Transmembrane protein 164 (RP13-360B22.2), Homo sapiens

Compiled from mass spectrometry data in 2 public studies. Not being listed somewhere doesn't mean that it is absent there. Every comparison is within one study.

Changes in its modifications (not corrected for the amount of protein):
• S71 phosphorylation (Q9H617): copanlisib plus subasumstat (24 h) vs vehicle control (24 h) — human pancreatic ductal adenocarcinoma cells — 4-fold higher (n=3)
• S71 phosphorylation (Q9H617): 4 days vs 0 min of differentiation — human pluripotent stem cells differentiating into cerebral organoids — 1.7-fold higher (n=4)
• S71 phosphorylation (Q9H617): 8 days vs 0 min of differentiation — human pluripotent stem cells differentiating into cerebral organoids — 1.7-fold higher (n=4)